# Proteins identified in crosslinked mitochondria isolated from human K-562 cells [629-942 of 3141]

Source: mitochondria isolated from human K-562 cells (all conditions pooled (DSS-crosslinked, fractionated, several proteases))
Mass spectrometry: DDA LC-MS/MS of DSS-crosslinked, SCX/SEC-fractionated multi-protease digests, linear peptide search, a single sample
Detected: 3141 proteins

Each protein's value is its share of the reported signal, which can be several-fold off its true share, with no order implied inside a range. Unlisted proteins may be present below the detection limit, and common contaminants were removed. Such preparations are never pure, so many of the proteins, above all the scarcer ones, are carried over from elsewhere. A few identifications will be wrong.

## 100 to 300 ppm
Gene name	Description	Annotated in
AAAS	Aladin	nucleus and nuclear pore complex
ABCB10	ATP-binding cassette sub-family B member 10, mitochondrial	mitochondrion
ABCC1	Multidrug resistance-associated protein 1	cell membrane and basolateral cell membrane
ABCC4	ATP-binding cassette sub-family C member 4	basolateral cell membrane and apical cell membrane
ABCD1	ATP-binding cassette sub-family D member 1	peroxisome and mitochondrion
ACAD10	Acyl-CoA dehydrogenase family member 10	
ACADSB	Short/branched chain specific acyl-CoA dehydrogenase, mitochondrial	mitochondrion
ADAM10	Disintegrin and metalloproteinase domain-containing protein 10	cell membrane and Golgi
ADPGK	ADP-dependent glucokinase	secreted
AHNAK	Neuroblast differentiation-associated protein AHNAK	nucleus
ALDH1A2	Retinal dehydrogenase 2	cytoplasm
ALDH4A1	Delta-1-pyrroline-5-carboxylate dehydrogenase, mitochondrial	mitochondrion
ALDH5A1	Succinate-semialdehyde dehydrogenase, mitochondrial	mitochondrion
ALG5	Dolichyl-phosphate beta-glucosyltransferase	endoplasmic reticulum
ALKBH7	Alpha-ketoglutarate-dependent dioxygenase alkB homolog 7, mitochondrial	mitochondrion
ANXA1	Annexin A1	nucleus and cytoplasm
AP2A1	AP-2 complex subunit alpha-1	cell membrane and membrane
AP2B1	AP-2 complex subunit beta	cell membrane and membrane
AP2M1	AP-2 complex subunit mu	cell membrane and membrane
APOE	Apolipoprotein E	secreted and extracellular space
APOO	MICOS complex subunit MIC26	mitochondrion and secreted
ARG2	Arginase-2, mitochondrial	mitochondrion
ARMCX3	Armadillo repeat-containing X-linked protein 3	mitochondrion and cytoplasm
ATP1B3	Sodium/potassium-transporting ATPase subunit beta-3	apical cell membrane and basolateral cell membrane
ATP2B4	Plasma membrane calcium-transporting ATPase 4	cell membrane and cell projection
ATP5F1D	ATP synthase F(1) complex subunit delta, mitochondrial	mitochondrion
ATP6V1E1	V-type proton ATPase subunit E 1	apical cell membrane and cytoplasmic vesicle
AUH	Methylglutaconyl-CoA hydratase, mitochondrial	mitochondrion
B3GAT3	Galactosylgalactosylxylosylprotein 3-beta-glucuronosyltransferase 3	Golgi
BCKDHB	2-oxoisovalerate dehydrogenase subunit beta, mitochondrial	mitochondrion
BNIP1	Vesicle transport protein SEC20	endoplasmic reticulum and mitochondrion
C8orf82	UPF0598 protein C8orf82	
CCDC127	Coiled-coil domain-containing protein 127	
CCT2	T-complex protein 1 subunit beta	cytoplasm
CCT3	T-complex protein 1 subunit gamma	cytoplasm
CCT6A	T-complex protein 1 subunit zeta	cytoplasm
CDC42	Cell division control protein 42 homolog	cell membrane and cytoplasm
CERS2	Ceramide synthase 2	endoplasmic reticulum
CFL1	Cofilin-1	nucleus and cytoplasm
CHCHD1	Small ribosomal subunit protein mS37	mitochondrion and nucleus
CHCHD4	Mitochondrial intermembrane space import and assembly protein 40	mitochondrion
CHCHD6	MICOS complex subunit MIC25	mitochondrion
CHDH	Choline dehydrogenase, mitochondrial	mitochondrion
COQ4	Ubiquinone biosynthesis protein COQ4 homolog, mitochondrial	mitochondrion
COQ5	2-methoxy-6-polyprenyl-1,4-benzoquinol methylase, mitochondrial	mitochondrion
COQ6	Ubiquinone biosynthesis monooxygenase COQ6, mitochondrial	mitochondrion and Golgi
COQ9	Ubiquinone biosynthesis protein COQ9, mitochondrial	mitochondrion
CORO1C	Coronin-1C	cell membrane and cell projection
CYBA	Cytochrome b-245 light chain	cell membrane
CYCS	Cytochrome c	mitochondrion
DMAC2	Distal membrane-arm assembly complex protein 2	mitochondrion
DNAJC3	DnaJ homolog subfamily C member 3	endoplasmic reticulum
DPM1	Dolichol-phosphate mannosyltransferase subunit 1	endoplasmic reticulum
EHHADH	Peroxisomal bifunctional enzyme	peroxisome
EIF4A1	Eukaryotic initiation factor 4A-I	cytoplasm and perinuclear region
EPB41L3	Band 4.1-like protein 3	cytoplasm and cytoskeleton
ERGIC1	Endoplasmic reticulum-Golgi intermediate compartment protein 1	endoplasmic reticulum and Golgi
ERO1A	ERO1-like protein alpha	endoplasmic reticulum and Golgi
ESYT2	Extended synaptotagmin-2	cell membrane and endoplasmic reticulum
ETHE1	Persulfide dioxygenase ETHE1, mitochondrial	cytoplasm and nucleus
FAHD1	Oxaloacetate tautomerase FAHD1, mitochondrial	mitochondrion and cytoplasm
FASTKD5	FAST kinase domain-containing protein 5, mitochondrial	mitochondrion
FKBP2	Peptidyl-prolyl cis-trans isomerase FKBP2	endoplasmic reticulum
FLAD1	FAD synthase	mitochondrion and cytoplasm
FPGS	Folylpolyglutamate synthase, mitochondrial	mitochondrion and cytoplasm
FUNDC2	FUN14 domain-containing protein 2	mitochondrion and nucleus
GADD45GIP1	Large ribosomal subunit protein mL64	mitochondrion and nucleus
GFM2	Ribosome-releasing factor 2, mitochondrial	mitochondrion
GGH	Gamma-glutamyl hydrolase	secreted and extracellular space
GLA	Alpha-galactosidase A	lysosome
GLG1	Golgi apparatus protein 1	Golgi and cytoplasm
GNAQ	Guanine nucleotide-binding protein G(q) subunit alpha	cell membrane and Golgi
GNAS	Guanine nucleotide-binding protein G(s) subunit alpha isoforms short	cell membrane
GUK1	Guanylate kinase	photoreceptor inner segment and cytoplasm
H2AC6/H2AC25/H2AC4	Histone H2A type 1-C	nucleus and chromosome
H2BC14/H2BC15/H2BC9/…	Histone H2B type 1-M	nucleus and chromosome
H3-3A	Histone H3.3	nucleus and chromosome
HACL1	2-hydroxyacyl-CoA lyase 1	peroxisome
HARS2	Histidine--tRNA ligase, mitochondrial	mitochondrion
HSP90AA1	Heat shock protein HSP 90-alpha	nucleus and cytoplasm
IBA57	Iron-sulfur cluster assembly factor IBA57, mitochondrial	mitochondrion
IGF2R	Cation-independent mannose-6-phosphate receptor	Golgi and endosome membrane
IPO5	Importin-5	cytoplasm and nucleus
IQGAP1	Ras GTPase-activating-like protein IQGAP1	cell membrane and nucleus
ITGA5	Integrin alpha-5	cell membrane and cell junction
ITPR3	Inositol 1,4,5-trisphosphate-gated calcium channel ITPR3	endoplasmic reticulum and cytoplasmic vesicle
JAGN1	Protein jagunal homolog 1	endoplasmic reticulum
JUP	Junction plakoglobin	cell junction and adherens junction
KYAT3	Kynurenine--oxoglutarate transaminase 3	
LAMTOR5	Ragulator complex protein LAMTOR5	lysosome and cytoplasm
LDHB	L-lactate dehydrogenase B chain	cytoplasm and mitochondrion
LONP2	Lon protease homolog 2, peroxisomal	peroxisome
LYN	Tyrosine-protein kinase Lyn	cell membrane and nucleus
LYRM4	LYR motif-containing protein 4	mitochondrion and nucleus
MACF1	Microtubule-actin cross-linking factor 1, isoforms 1/2/3/4/5	cytoplasm and cytoskeleton
MAN1A1	Mannosyl-oligosaccharide 1,2-alpha-mannosidase IA	Golgi
MANF	Mesencephalic astrocyte-derived neurotrophic factor	secreted and endoplasmic reticulum
MCFD2	Multiple coagulation factor deficiency protein 2	endoplasmic reticulum and Golgi
MGME1	Mitochondrial genome maintenance exonuclease 1	mitochondrion
MIX23	Protein MIX23	
MLEC	Malectin	endoplasmic reticulum
MRPL13	Large ribosomal subunit protein uL13m	mitochondrion
MRPL19	Large ribosomal subunit protein bL19m	mitochondrion
MRPL21	Large ribosomal subunit protein bL21m	mitochondrion
MRPL27	Large ribosomal subunit protein bL27m	mitochondrion
MRPL41	Large ribosomal subunit protein mL41	mitochondrion
MRPL54	Large ribosomal subunit protein mL54	mitochondrion
MRPS12	Small ribosomal subunit protein uS12m	mitochondrion
MRPS15	Small ribosomal subunit protein uS15m	mitochondrion
MRS2	Magnesium transporter MRS2 homolog, mitochondrial	mitochondrion
MTERF3	Transcription termination factor 3, mitochondrial	mitochondrion
MTO1	5-taurinomethyluridine-[tRNA] synthase subunit MTO1, mitochondrial	mitochondrion
MTX1	Metaxin-1	membrane and mitochondrion
NAPG	Gamma-soluble NSF attachment protein	membrane and Golgi
NCBP2AS2	Protein NCBP2AS2	
NCSTN	Nicastrin	membrane and cytoplasmic vesicle membrane
NDUFA1	NADH dehydrogenase [ubiquinone] 1 alpha subcomplex subunit 1	mitochondrion
NDUFA4	Cytochrome c oxidase subunit NDUFA4	mitochondrion
NDUFA8	NADH dehydrogenase [ubiquinone] 1 alpha subcomplex subunit 8	mitochondrion
NDUFAF6	NADH dehydrogenase (ubiquinone) complex I, assembly factor 6	mitochondrion and cytoplasm
NDUFB1	NADH dehydrogenase [ubiquinone] 1 beta subcomplex subunit 1	mitochondrion
NDUFB11	NADH dehydrogenase [ubiquinone] 1 beta subcomplex subunit 11, mitochondrial	mitochondrion
NGRN	Neugrin	nucleus and secreted
NIPSNAP2	Protein NipSnap homolog 2	mitochondrion
NPC1	NPC intracellular cholesterol transporter 1	late endosome membrane and lysosome
NSDHL	Sterol-4-alpha-carboxylate 3-dehydrogenase, decarboxylating	endoplasmic reticulum and lipid droplet
NUP210	Nuclear pore membrane glycoprotein 210	nucleus and nuclear pore complex
P3H1	Prolyl 3-hydroxylase 1	endoplasmic reticulum and secreted
PIEZO1	Piezo-type mechanosensitive ion channel component 1	endoplasmic reticulum and cell membrane
PLXNA1	Plexin-A1	cell membrane
PRDX1	Peroxiredoxin-1	cytoplasm and melanosome
PRKAR1A	cAMP-dependent protein kinase type I-alpha regulatory subunit	cell membrane
PRXL2A	Peroxiredoxin-like 2A	cytoplasm and secreted
PTCD1	Pentatricopeptide repeat-containing protein 1, mitochondrial	mitochondrion
PTDSS2	Phosphatidylserine synthase 2	endoplasmic reticulum
PUSL1	tRNA pseudouridine synthase-like 1	
RAB1B/RAB1C	Ras-related protein Rab-1B	cytoplasm and membrane
RAB27A	Ras-related protein Rab-27A	membrane and melanosome
RAB2A	Ras-related protein Rab-2A	endoplasmic reticulum and melanosome
RAB5C	Ras-related protein Rab-5C	cell membrane and early endosome membrane
RAP1A	Ras-related protein Rap-1A	cell membrane and cytoplasm
REXO2	Oligoribonuclease, mitochondrial	mitochondrion and cytoplasm
RHOA	Transforming protein RhoA	cell membrane and cytoplasm
RHOG	Rho-related GTP-binding protein RhoG	cell membrane
RNASET2	Ribonuclease T2	secreted and lysosome
RPL10	Large ribosomal subunit protein uL16	cytoplasm
RPL18A	Large ribosomal subunit protein eL20	cytoplasm
RPL34	Large ribosomal subunit protein eL34	cytoplasm and cytosol
RPL35	Large ribosomal subunit protein uL29	cytoplasm
RPL9	Large ribosomal subunit protein uL6	cytoplasm
RPS16	Small ribosomal subunit protein uS9	cytoplasm and nucleus
RPS28	Small ribosomal subunit protein eS28	cytoplasm and cytosol
RPS4X	Small ribosomal subunit protein eS4, X isoform	cytoplasm and nucleus
RPUSD4	Pseudouridylate synthase RPUSD4, mitochondrial	mitochondrion and nucleus
SCARB2	Lysosome membrane protein 2	lysosome
SCFD1	Sec1 family domain-containing protein 1	cytoplasm and endoplasmic reticulum
SCP2	Sterol carrier protein 2	peroxisome and cytoplasm
SEC22B	Vesicle-trafficking protein SEC22b	endoplasmic reticulum and Golgi
SEL1L	Protein sel-1 homolog 1	endoplasmic reticulum
SLC25A25	Mitochondrial adenyl nucleotide antiporter SLC25A25	mitochondrion
SLC27A2	Long-chain fatty acid transport protein 2	endoplasmic reticulum and peroxisome
SLC27A4	Long-chain fatty acid transport protein 4	endoplasmic reticulum
SPR	Sepiapterin reductase	cytoplasm
SPTLC2	Serine palmitoyltransferase 2	endoplasmic reticulum
SSR1	Translocon-associated protein subunit alpha	endoplasmic reticulum
SSR2	Translocon-associated protein subunit beta	endoplasmic reticulum
SSR4	Translocon-associated protein subunit delta	endoplasmic reticulum
STMP1	Short transmembrane mitochondrial protein 1	mitochondrion
SUMF2	Inactive C-alpha-formylglycine-generating enzyme 2	endoplasmic reticulum
SURF1	Surfeit locus protein 1	mitochondrion
SYNCRIP	Heterogeneous nuclear ribonucleoprotein Q	cytoplasm and microsome
TAGLN2	Transgelin-2	
TFPI	Tissue factor pathway inhibitor	secreted and microsome membrane
TIMM17B	Mitochondrial import inner membrane translocase subunit Tim17-B	mitochondrion
TM9SF3	Transmembrane 9 superfamily member 3	membrane
TM9SF4	Transmembrane 9 superfamily member 4	membrane and Golgi
TMEM205	Transmembrane protein 205	membrane
TOMM22	Mitochondrial import receptor subunit TOM22 homolog	mitochondrion
TOMM5	Mitochondrial import receptor subunit TOM5 homolog	mitochondrion
TOR1AIP1	Torsin-1A-interacting protein 1	nucleus
TPD52L2	Tumor protein D54	
TRNT1	CCA tRNA nucleotidyltransferase 1, mitochondrial	mitochondrion and cytoplasm
TRUB2	Pseudouridylate synthase TRUB2, mitochondrial	mitochondrion
TXNDC5	Thioredoxin domain-containing protein 5	endoplasmic reticulum
VAMP8	Vesicle-associated membrane protein 8	lysosome and early endosome membrane
VARS2	Valine--tRNA ligase, mitochondrial	mitochondrion
XPR1	Solute carrier family 53 member 1	cell membrane
YWHAG	14-3-3 protein gamma	cytoplasm and cytosol
YWHAZ	14-3-3 protein zeta/delta	cytoplasm and melanosome

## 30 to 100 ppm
Gene	Protein	Annotated in
ABCD3	ATP-binding cassette sub-family D member 3	peroxisome
ABHD12	Lysophosphatidylserine lipase ABHD12	endoplasmic reticulum
ACOT13	Acyl-coenzyme A thioesterase 13	cytoplasm and cytosol
AMFR	E3 ubiquitin-protein ligase AMFR	endoplasmic reticulum
ANXA11	Annexin A11	cytoplasm and melanosome
ARF1/ARF3	ADP-ribosylation factor 1	Golgi and synapse
ARL8B	ADP-ribosylation factor-like protein 8B	late endosome membrane and lysosome
ATP6V0D1	V-type proton ATPase subunit d 1	membrane and lysosome
BAX	Apoptosis regulator BAX	mitochondrion and cytoplasm
CAPZA1	F-actin-capping protein subunit alpha-1	cytoplasm and cytoskeleton
CCT5	T-complex protein 1 subunit epsilon	cytoplasm and cytoskeleton
CNPY3	Protein canopy homolog 3	endoplasmic reticulum
COA4	Cytochrome c oxidase assembly factor 4 homolog, mitochondrial	mitochondrion
COL23A1	Collagen alpha-1(XXIII) chain	cell membrane
COQ8B	Atypical kinase COQ8B, mitochondrial	mitochondrion and cytoplasm
CORO7/PAM16	Coronin-7	Golgi and cytoplasmic vesicle
COX20	Cytochrome c oxidase assembly protein COX20, mitochondrial	mitochondrion
CTSB	Cathepsin B	lysosome and melanosome
CUTA	Protein CutA	
D2HGDH	D-2-hydroxyglutarate dehydrogenase, mitochondrial	mitochondrion
DCXR	L-xylulose reductase	membrane
DNAJC10	DnaJ homolog subfamily C member 10	endoplasmic reticulum
DPP7	Dipeptidyl peptidase 2	lysosome and cytoplasmic vesicle
ERLEC1	Endoplasmic reticulum lectin 1	endoplasmic reticulum
ERLIN1	Erlin-1	endoplasmic reticulum
FAM234A	Protein FAM234A	membrane
FDPS	Farnesyl pyrophosphate synthase	cytoplasm
FDX2	Ferredoxin-2, mitochondrial	mitochondrion
GDI2	Rab GDP dissociation inhibitor beta	cytoplasm and membrane
GNAI2	Guanine nucleotide-binding protein G(i) subunit alpha-2	cytoplasm and cytoskeleton
GNPAT	Dihydroxyacetone phosphate acyltransferase	peroxisome
GSTP1	Glutathione S-transferase P	cytoplasm and mitochondrion
H3-5/H3C15/H3-3A/…	Histone H3.3C	nucleus and chromosome
HEXA	Beta-hexosaminidase subunit alpha	lysosome
HIBCH	3-hydroxyisobutyryl-CoA hydrolase, mitochondrial	mitochondrion
HNRNPA1/HNRNPA1L2	Heterogeneous nuclear ribonucleoprotein A1	nucleus and cytoplasm
HNRNPK	Heterogeneous nuclear ribonucleoprotein K	cytoplasm and nucleus
HSPB1	Heat shock protein beta-1	cytoplasm and nucleus
HSPG2	Basement membrane-specific heparan sulfate proteoglycan core protein	secreted and extracellular space
HTATIP2	Protein HTATIP2	cytoplasm
ICAM1	Intercellular adhesion molecule 1	membrane
IFI30	Gamma-interferon-inducible lysosomal thiol reductase	secreted and lysosome
IMMP2L	Mitochondrial inner membrane protease subunit 2	mitochondrion
LSG1	Large subunit GTPase 1 homolog	cytoplasm and endoplasmic reticulum
LSS	Lanosterol synthase	endoplasmic reticulum
LYPLA1	Acyl-protein thioesterase 1	cytoplasm and cell membrane
METTL15	12S rRNA N(4)-cytidine methyltransferase METTL15	mitochondrion
MLYCD	Malonyl-CoA decarboxylase, mitochondrial	cytoplasm and mitochondrion
MRPL10	Large ribosomal subunit protein uL10m	mitochondrion
MRPL34	Large ribosomal subunit protein bL34m	mitochondrion
MRPL48	Large ribosomal subunit protein mL48	mitochondrion
MRPL49	Large ribosomal subunit protein mL49	mitochondrion
MYL4	Myosin light chain 4	
MYO19	Unconventional myosin-XIX	mitochondrion and cytoplasm
MYO1C	Unconventional myosin-Ic	cytoplasm and nucleus
NAPA	Alpha-soluble NSF attachment protein	cell membrane
NDUFA11	NADH dehydrogenase [ubiquinone] 1 alpha subcomplex subunit 11	mitochondrion
NDUFB3	NADH dehydrogenase [ubiquinone] 1 beta subcomplex subunit 3	mitochondrion
NPEPPS	Puromycin-sensitive aminopeptidase	cytoplasm and cytosol
NSUN4	5-cytosine rRNA methyltransferase NSUN4	mitochondrion
NT5DC2	5'-nucleotidase domain-containing protein 2	cytoplasm
NUDT8	Mitochondrial coenzyme A diphosphatase NUDT8	mitochondrion
P4HA2	Prolyl 4-hydroxylase subunit alpha-2	endoplasmic reticulum
PA2G4	Proliferation-associated protein 2G4	cytoplasm and nucleus
PABPC4	Polyadenylate-binding protein 4	cytoplasm
PDE12	2',5'-phosphodiesterase 12	mitochondrion
PEX14	Peroxisomal membrane protein PEX14	peroxisome
PFN1	Profilin-1	cytoplasm and cytoskeleton
PIGBOS1	Protein PIGBOS1	mitochondrion
PISD	Phosphatidylserine decarboxylase proenzyme, mitochondrial	mitochondrion and cytoplasm
PLD3	5'-3' exonuclease PLD3	endoplasmic reticulum and lysosome
POGLUT3	Protein O-glucosyltransferase 3	endoplasmic reticulum
PPP1CA	Serine/threonine-protein phosphatase PP1-alpha catalytic subunit	cytoplasm and nucleus
PPP2R1A	Serine/threonine-protein phosphatase 2A 65 kDa regulatory subunit A alpha isoform	cytoplasm and nucleus
PPT2	Lysosomal thioesterase PPT2	lysosome
PSAP	Prosaposin	lysosome and secreted
PTGR3	Prostaglandin reductase 3	peroxisome
QPCTL	Glutaminyl-peptide cyclotransferase-like protein	Golgi
RAB5B	Ras-related protein Rab-5B	cell membrane and early endosome membrane
RCN1	Reticulocalbin-1	endoplasmic reticulum
RCN2	Reticulocalbin-2	endoplasmic reticulum
RDH11	Retinol dehydrogenase 11	endoplasmic reticulum
RPL15	Large ribosomal subunit protein eL15	cytoplasm
RPL18	Large ribosomal subunit protein eL18	cytoplasm and cytosol
RPL27A	Large ribosomal subunit protein uL15	cytoplasm
RPL31	Large ribosomal subunit protein eL31	cytoplasm
RPL32	Large ribosomal subunit protein eL32	cytoplasm
RPLP1	Large ribosomal subunit protein P1	
RPS17	Small ribosomal subunit protein eS17	cytoplasm and nucleus
RPS6	Small ribosomal subunit protein eS6	cytoplasm and nucleus
RUSF1	RUS family member 1	membrane
SCAMP2	Secretory carrier-associated membrane protein 2	Golgi and recycling endosome membrane
SCFD2	Sec1 family domain-containing protein 2	
SCO2	Protein SCO2 homolog, mitochondrial	mitochondrion
SDF4	45 kDa calcium-binding protein	Golgi and cytoplasm
SEC61A1/SEC61A2	Protein transport protein Sec61 subunit alpha isoform 1	endoplasmic reticulum
SEPTIN2	Septin-2	cytoplasm and cytoskeleton
SEPTIN9	Septin-9	cytoplasm and cytoskeleton
SFXN2	Sideroflexin-2	mitochondrion
SLC30A1	Proton-coupled zinc antiporter SLC30A1	cell membrane and basolateral cell membrane
SLC30A9	Proton-coupled zinc antiporter SLC30A9, mitochondrial	mitochondrion and nucleus
SOAT1	Sterol O-acyltransferase 1	endoplasmic reticulum
SPTB	Spectrin beta chain, erythrocytic	cytoplasm and cytoskeleton
SQSTM1	Sequestosome-1	cytoplasmic vesicle and autophagosome
SRP68	Signal recognition particle subunit SRP68	cytoplasm and nucleus
STIM1	Stromal interaction molecule 1	cell membrane and endoplasmic reticulum
SUCLA2	Succinate--CoA ligase [ADP-forming] subunit beta, mitochondrial	mitochondrion
SUPT16H	FACT complex subunit SPT16	nucleus and chromosome
THNSL1	Threonine synthase-like 1	
TIMM17A	Mitochondrial import inner membrane translocase subunit Tim17-A	mitochondrion
TMEM11	Transmembrane protein 11, mitochondrial	mitochondrion
TMEM126A	Transmembrane protein 126A	mitochondrion
TMEM214	Transmembrane protein 214	endoplasmic reticulum
TMUB1	Transmembrane and ubiquitin-like domain-containing protein 1	membrane and postsynaptic cell membrane
TOR1AIP2	Torsin-1A-interacting protein 2	endoplasmic reticulum and nucleus
TOR4A	Torsin-4A	membrane
TRIT1	tRNA dimethylallyltransferase	mitochondrion and cytoplasm
TRMU	Mitochondrial tRNA-specific 2-thiouridylase 1	mitochondrion
TWNK	Twinkle mtDNA helicase	mitochondrion
TXNDC15	Thioredoxin domain-containing protein 15	cell projection and cilium membrane
UBE2L3	Ubiquitin-conjugating enzyme E2 L3	nucleus and cytoplasm
UFSP2	Ufm1-specific protease 2	endoplasmic reticulum and cytoplasm
XPNPEP3	Xaa-Pro aminopeptidase 3	mitochondrion and cytoplasm
XRCC6	X-ray repair cross-complementing protein 6	nucleus and chromosome
YWHAE	14-3-3 protein epsilon	nucleus and cytoplasm